## Plasma metabolites in high-fat-fed C57BL/6J mice given vancomycin versus placebo

C57BL/6J mice received vancomycin (1 g/L) or placebo in their drinking water from 6 weeks of age and were fed a 60% fat diet from 7 to 11 weeks. Oral vancomycin is barely absorbed and mainly depletes Gram-positive gut bacteria. Plasma polar metabolites were measured by hydrophilic-interaction LC-MS in positive ion mode.

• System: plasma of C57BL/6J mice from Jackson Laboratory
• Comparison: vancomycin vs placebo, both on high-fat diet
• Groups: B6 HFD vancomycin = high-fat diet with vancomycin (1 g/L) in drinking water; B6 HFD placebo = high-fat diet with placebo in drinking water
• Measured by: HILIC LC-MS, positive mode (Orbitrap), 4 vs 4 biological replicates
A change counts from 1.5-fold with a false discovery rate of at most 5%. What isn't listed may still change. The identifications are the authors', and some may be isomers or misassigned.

Of 93 compounds compared, none was higher and 1 lower in “B6 HFD vancomycin” than in “B6 HFD placebo”.

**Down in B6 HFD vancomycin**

| compound | factor |
| --- | --- |
| Trimethylamine N-oxide | 12-fold |

Trimethylamine N-oxide falls steeply, about 11.6-fold. The liver makes it from trimethylamine, which gut bacteria release from dietary choline and carnitine, so a microbiota-depleting antibiotic would be expected to lower it.